BioID2 proximity labelling of endogenous CLUH in mouse embryonic stem cells

Mouse E14 embryonic stem cells were genome-edited so that the endogenous Cluh gene encodes CLUH fused to the biotin ligase BioID2; these cells, and stem cells expressing a GFP–BioID2 fusion as background control, were labelled with biotin for 24 hours before streptavidin capture. CLUH is a cytosolic RNA-binding protein that binds mRNAs coding for mitochondrial proteins.

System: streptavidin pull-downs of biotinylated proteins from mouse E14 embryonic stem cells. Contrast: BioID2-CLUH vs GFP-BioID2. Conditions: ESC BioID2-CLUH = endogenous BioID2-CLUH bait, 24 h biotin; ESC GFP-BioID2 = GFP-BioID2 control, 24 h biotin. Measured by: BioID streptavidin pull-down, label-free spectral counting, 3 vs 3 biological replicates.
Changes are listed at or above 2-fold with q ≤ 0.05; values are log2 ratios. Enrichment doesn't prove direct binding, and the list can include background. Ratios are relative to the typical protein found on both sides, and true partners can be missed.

Of 310 proteins tested, 15 were enriched.

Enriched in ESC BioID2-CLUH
  Hspd1, 60 kDa heat shock protein, mitochondrial [+4.4, 3/3 agree, q=5e-05]
  Atp5f1a, ATP synthase F(1) complex subunit alpha, mitochondrial [+4.1, 3/3 agree, q=0.004]
  Rpl7a, Large ribosomal subunit protein eL8 [+2.9, 3/3 agree, q=0.006]
  Hspa9, Stress-70 protein, mitochondrial [+2.9, 3/3 agree, q=0.001]
  Dhx29, ATP-dependent RNA helicase DHX29 [+2.8, 3/3 agree, q=0.04]
  Farsb, Phenylalanine--tRNA ligase beta subunit [+2.4, 3/3 agree, q=0.02]

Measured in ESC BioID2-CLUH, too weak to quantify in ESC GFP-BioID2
  Cluh, Clustered mitochondria protein homolog [3/3 replicates]
  Aldh18a1, Delta-1-pyrroline-5-carboxylate synthase [3/3 replicates]
  Mdh2, Malate dehydrogenase, mitochondrial [3/3 replicates]
  Pitrm1, Presequence protease, mitochondrial [3/3 replicates]
  Ndufs1, NADH-ubiquinone oxidoreductase 75 kDa subunit, mitochondrial [3/3 replicates]
  Lrpprc, Leucine-rich PPR motif-containing protein, mitochondrial [3/3 replicates]
  Immt, MICOS complex subunit Mic60 [3/3 replicates]
  Aco2, Aconitate hydratase, mitochondrial [3/3 replicates]
  Uqcrc2, Cytochrome b-c1 complex subunit 2, mitochondrial [3/3 replicates]

Most enriched proteins are nucleus-encoded mitochondrial proteins, including Hspd1, Hspa9, Atp5f1a, Lrpprc, Immt, Mdh2, Aco2 and Ndufs1. Translation-related factors such as the ribosomal protein Rpl7a, the initiation helicase Dhx29 and the tRNA synthetase subunit Farsb are also enriched.